# Uncharacterized protein (ZMO1609), Zymomonas mobilis

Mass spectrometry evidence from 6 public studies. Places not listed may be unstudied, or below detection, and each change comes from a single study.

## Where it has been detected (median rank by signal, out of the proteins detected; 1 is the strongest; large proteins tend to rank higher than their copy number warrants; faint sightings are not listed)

cultured cells	rank 130 of 1500 (6 studies, 86 to 180)

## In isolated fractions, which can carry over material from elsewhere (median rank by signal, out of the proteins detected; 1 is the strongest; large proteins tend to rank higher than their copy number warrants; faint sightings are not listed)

cultured cells, culture medium	rank 290 of 1200 (1 study)

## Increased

cellobiose-adapted growth vs glucose growth [cell pellets of Zymomonas mobilis ZM4 expressing Caulobacter crescentus glycosyl hydrolase GH3]: 2.2-fold (n=3)
sucrose-adapted growth vs glucose growth [cell pellets of Zymomonas mobilis ZM4 expressing Caulobacter crescentus glycosyl hydrolase GH3]: 1.7-fold (n=3)
cellobiose-adapted growth vs glucose growth [extracellular fraction (culture supernatant) of Zymomonas mobilis ZM4 expressing Caulobacter crescentus glycosyl hydrolase GH3]: 2-fold (n=3)
aerobic vs anaerobic growth, rich medium, stationary phase [Zymomonas mobilis ZM4 cells grown in rich medium with glucose]: 1.5-fold (n=3)
6 h vs first sample during ammonium-limited shift to N2 fixation [anaerobic minimal-medium cultures of Zymomonas mobilis ZM4 grown on glucose]: 1.9-fold (n=3)
0.15 M isobutanol vs untreated minimal medium [Zymomonas mobilis ZM4 cultures grown anaerobically]: 1.6-fold (n=4)